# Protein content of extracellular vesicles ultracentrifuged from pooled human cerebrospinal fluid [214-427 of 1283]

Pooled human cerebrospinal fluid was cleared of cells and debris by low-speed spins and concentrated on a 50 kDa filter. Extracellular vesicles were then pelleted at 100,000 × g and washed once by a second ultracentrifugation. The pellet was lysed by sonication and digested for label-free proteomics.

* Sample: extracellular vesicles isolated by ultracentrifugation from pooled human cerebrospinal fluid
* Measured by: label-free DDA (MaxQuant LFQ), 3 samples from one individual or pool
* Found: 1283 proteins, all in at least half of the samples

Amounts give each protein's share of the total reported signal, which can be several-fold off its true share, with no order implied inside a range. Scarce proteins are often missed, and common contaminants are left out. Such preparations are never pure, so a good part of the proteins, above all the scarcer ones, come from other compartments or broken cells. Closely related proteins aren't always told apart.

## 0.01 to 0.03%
Gene	Usual location
A4GALT	Golgi
ALDOA	cytoplasm and myofibril
ALDOC	
ANGPTL2	secreted
ANXA2/ANXA2P2	secreted and extracellular space
ANXA5	
APOL1	secreted
AQP1	cell membrane
ATP1B1	cell membrane and apical cell membrane
ATP6AP1	endoplasmic reticulum and cytoplasmic vesicle
BCHE	secreted
BPNT2	Golgi
BTD	secreted and extracellular space
C6	secreted and target cell membrane
CA11	secreted
CD163	secreted and cell membrane
CD59	cell membrane and secreted
CDH2	cell membrane and sarcolemma
CFI	secreted and extracellular space
CHI3L1	secreted and extracellular space
CHRDL1	secreted
CLEC3B	secreted
CLSTN2	postsynaptic cell membrane and endoplasmic reticulum
CNTNAP4	presynaptic cell membrane
COL1A1	secreted and extracellular space
CPQ	endoplasmic reticulum and Golgi
CPVL	
CTSF	lysosome
DAG1	secreted and extracellular space
DCN	secreted and extracellular space
EPHA4	cell membrane and cell projection
EXTL2	endoplasmic reticulum and secreted
F12	secreted
FAM3C	secreted and cytoplasmic vesicle
FBLN7	secreted and extracellular space
FBN1	secreted and extracellular space
FCN2	secreted
FMOD	secreted and extracellular space
FRZB	secreted
FSTL4	secreted
FTL	cytoplasmic vesicle and autophagosome
GALC	lysosome
GNAI2	cytoplasm and cytoskeleton
GOT1	cytoplasm
GPX3	secreted
H2AC14/H2AC12/H2AJ/…	nucleus and chromosome
H4C1	nucleus and chromosome
HEXA	lysosome
HPR	secreted
HSP90B1	endoplasmic reticulum and sarcoplasmic reticulum lumen
HSPA8	cytoplasm and melanosome
IGF2R	Golgi and endosome membrane
IGFBP2	secreted
IGFBP6	secreted
IGHV3-7	secreted and cell membrane
IGKV1-5	secreted and cell membrane
IGKV3-11	secreted and cell membrane
IGLV1-47	secreted and cell membrane
IGLV3-21	secreted and cell membrane
ISLR	secreted
ITM2B	Golgi and cell membrane
KLKB1	secreted
LAMA4	secreted and extracellular space
LAMA5	secreted and extracellular space
LDHA	cytoplasm
LFNG	Golgi
LMAN2	endoplasmic reticulum and Golgi
LRRC4B	membrane and presynaptic cell membrane
LSAMP	cell membrane
LUM	secreted and extracellular space
MAMDC2	secreted and extracellular space
MAN1C1	Golgi
MGP	secreted
MINPP1	endoplasmic reticulum and secreted
MMP2	secreted and extracellular space
MRC1	endosome membrane and cell membrane
NEO1	cell membrane
NFASC	cell membrane and cell junction
NPC2	secreted and endoplasmic reticulum
NPTX1	secreted and cytoplasmic vesicle
NPTXR	membrane
NTM	cell membrane
OMD	secreted and extracellular space
OMG	cell membrane
PCMT1	cytoplasm and cytosol
PCSK1N	secreted and Golgi
PIGR	cell membrane and secreted
PLA1A	secreted
PLOD1	rough endoplasmic reticulum membrane
PLXNB2	cell membrane
PTPRZ1	cell membrane and secreted
PXDN	secreted and extracellular space
RARRES2	secreted
RTN4R	cell membrane and membrane raft
SAA4	secreted
SCG5	secreted
SEMA7A	cell membrane
SERPINA6	secreted
SERPINI1	secreted and cytoplasmic vesicle
SEZ6	cell membrane
SNED1	secreted and extracellular space
SPARC	secreted and extracellular space
SPON1	secreted and extracellular space
SULF2	endoplasmic reticulum and Golgi
TGFBR3	cell membrane and secreted
THBS4	endoplasmic reticulum and sarcoplasmic reticulum
THSD4	secreted and extracellular space
TIMP2	secreted
TMEM132A	Golgi and endoplasmic reticulum
TPP1	lysosome and melanosome
TUBA1B/TUBA4A	cytoplasm and cytoskeleton
TUBB4B/TUBB4A	cytoplasm and cytoskeleton
UBE2V1/UBE2V2	nucleus
VGF	secreted and cytoplasmic vesicle
VIM	cytoplasm and cytoskeleton

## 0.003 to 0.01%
Gene name	Usual location
ACTC1/ACTG2/ACTA1/…	cytoplasm and cytoskeleton
ADAM22	cell membrane and cell projection
ALCAM	cell membrane and cell projection
ANXA11	cytoplasm and melanosome
ANXA6	cytoplasm and melanosome
APCS	secreted
APLP2	cell membrane and nucleus
APOC1	secreted
APOC3	secreted
ASAH1	lysosome and secreted
ATP2B3	cell membrane and presynaptic cell membrane
B4GALT1	Golgi and cell membrane
BSG	melanosome and cell membrane
C4BPB	secreted
CACHD1	membrane
CADM1	cell membrane and synapse
CADM4	membrane
CALM1	
CAMK2A	synapse and postsynaptic density
CBR1	cytoplasm
CD82	cell membrane and cytoplasmic vesicle
CFD	secreted
CHST12	Golgi
CLSTN3	postsynaptic cell membrane and endoplasmic reticulum
CNTNAP2	membrane and cell projection
CPB2	secreted
CTSB	lysosome and melanosome
DPP7	lysosome and cytoplasmic vesicle
EMILIN2	secreted and extracellular space
ENO1	cytoplasm and cell membrane
ENPP6	cell membrane
F13A1	cytoplasm and secreted
FCN3	secreted
FETUB	secreted
FSTL1	secreted
GAA	lysosome
GBA1	lysosome
GDA	
GNB1	
GPLD1	secreted
GSTP1	cytoplasm and mitochondrion
H2BC13/H2BC14/H2BC15/…	nucleus and chromosome
H3-3A	nucleus and chromosome
HEXB	lysosome and cytoplasmic vesicle
HMCN1	secreted and extracellular space
IGF2	secreted
IGFALS	secreted and extracellular space
IGHV1-46	secreted and cell membrane
IGHV4-34/IGHV4-59	secreted and cell membrane
IGKV2D-28	secreted and cell membrane
IGLV3-19	secreted and cell membrane
IGSF8	cell membrane
IL6ST	cell membrane and secreted
L1CAM	cell membrane and cell projection
LRG1	secreted
LRP1B	membrane
MANBA	lysosome
MCAM	membrane
MDK	secreted
NDRG2	cytoplasm and perinuclear region
NDRG4	cytoplasm and cytosol
NICOL1	secreted and cytoplasm
NUCB1	Golgi and cytoplasm
OAF	
OPCML	cell membrane
PAPLN	secreted
PEBP1	cytoplasm
PLD3	endoplasmic reticulum and lysosome
PTPRF	membrane
PTPRS	cell membrane and cell projection
PZP	secreted
QSOX2	membrane and secreted
RNASE1	secreted
RNASE4	secreted
ROBO1	cell membrane and cell projection
SCUBE1	secreted and cell membrane
SELENOP	secreted
SEMA3B	secreted and endoplasmic reticulum
SEMA3G	secreted
SEMA4B	membrane
SERPINA5	secreted and extracellular space
SEZ6L	endoplasmic reticulum
SEZ6L2	cell membrane and endoplasmic reticulum
SIRPA/SIRPB1	membrane
SLC3A2	apical cell membrane and cell membrane
SLITRK1	membrane and secreted
SLITRK4	membrane and cell membrane
SORCS1	membrane
SSC5D	secreted and cytoplasm
ST8SIA3	Golgi
THBS2	
THY1	cell membrane
TIMP1	secreted
TIMP3	secreted and extracellular space
TMSB4X	cytoplasm and cytoskeleton
TNR	secreted and extracellular space
VLDLR	cell membrane and membrane
XXYLT1	endoplasmic reticulum
YWHAZ	cytoplasm and melanosome